## LOC107901597, Leucine aminopeptidase 1 in Gossypium hirsutum

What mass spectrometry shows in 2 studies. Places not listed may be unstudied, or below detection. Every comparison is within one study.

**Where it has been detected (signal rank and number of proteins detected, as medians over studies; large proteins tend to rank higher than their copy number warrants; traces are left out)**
pollen, binucleate microspore stage	rank 280 of 4500 (1 study)
anther	rank 460 of 3100 (1 study)
pollen, uninucleate microspore stage	rank 580 of 4400 (1 study)
pollen, tetrad stage	rank 610 of 4400 (1 study)
pollen	rank 300 of 810 (1 study)
mature pollen	rank 810 of 4400 (1 study)
leaf	rank 840 of 3000 (1 study)